Title: Immunoglobulin heavy variable 6-3 (Ighv6-3), Mus musculus [A0A075B5T2]

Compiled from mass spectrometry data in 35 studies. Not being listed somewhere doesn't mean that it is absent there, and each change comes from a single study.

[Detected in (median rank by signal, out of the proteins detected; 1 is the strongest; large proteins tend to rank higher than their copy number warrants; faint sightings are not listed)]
- blood plasma (Mus musculus with Candida albicans): no. 110 of 450 (1 study)
- blood plasma: no. 120 of 340 (7 studies, 90 to 250)
- bloodstream-form parasites (Trypanosoma brucei brucei with Mus musculus): no. 810 of 5300 (1 study)
- cerebrospinal fluid: no. 590 of 1900 (4 studies, 330 to 890)
- thoracic aorta: no. 1300 of 7900 (1 study)
- feces (microbial community with Mus musculus): no. 400 of 680 (1 study)
- cecal submucosal edema: no. 1100 of 2100 (1 study)
- spleen: no. 2400 of 8300 (3 studies, 2300 to 3500)
- synovial fluid cells: no. 1500 of 3100 (1 study)
- intestinal epithelial cells: no. 2700 of 7300 (1 study)
- heart: no. 3100 of 6000 (5 studies, 2400 to 5000)
- skeletal muscle: no. 2900 of 4600 (1 study)
- colon: no. 3700 of 7500 (1 study)
- liver: no. 3700 of 7600 (4 studies, 3100 to 4600)
- splenic red pulp macrophages: no. 3600 of 6400 (1 study)
- lung: no. 4400 of 7900 (3 studies, 2200 to 5000)
- intestine: no. 4400 of 7800 (2 studies, 3600 to 5200)
- adipose tissue: no. 4000 of 6500 (1 study)
- hippocampus: no. 4100 of 6800 (1 study)
- CD8+ T cells: no. 4200 of 6500 (1 study)
- stomach: no. 5400 of 8000 (2 studies, 5100 to 5700)

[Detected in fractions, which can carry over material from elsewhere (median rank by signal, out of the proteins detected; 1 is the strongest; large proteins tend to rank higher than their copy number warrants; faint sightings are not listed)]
- blood serum, depleted of abundant proteins: no. 150 of 570 (1 study)

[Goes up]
- aorta arch of adult male Ldlr-/- mice; high-fat diet vs normal chow diet: 3x (n=5)
- whole aorta of Srf-floxed mice treated with tamoxifen; angiotensin II infusion vs no angiotensin II, in control mice: 2.3x (n=6)
- blood plasma of male C57BL/6J mice; high-fat diet vs chow diet, both without exercise: 1.8x (n=11)
- blood plasma of C57BL/6 (Black) mice; 12 days after Trypanosoma brucei brucei infection vs before infection, in control Black mice: 4.5x (n=3)
- blood plasma of haptoglobin-knockout mice; 12 days after Trypanosoma brucei brucei infection vs before infection, in haptoglobin-knockout mice: 9.5x (n=3)
- distant normal liver tissue of mice with hepatocellular carcinoma; HCC recurrence vs no recurrence: 2.5x (n=7)
- spleen of C57BL/6J mice; 4 weeks vs 1 week of age: 2.5x (n=10)

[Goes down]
- liver of mice fed a choline-deficient, L-amino acid-defined, high-fat diet; CGI-58 ASO vs control ASO, both on CDAHFD: 1.8x (n=6)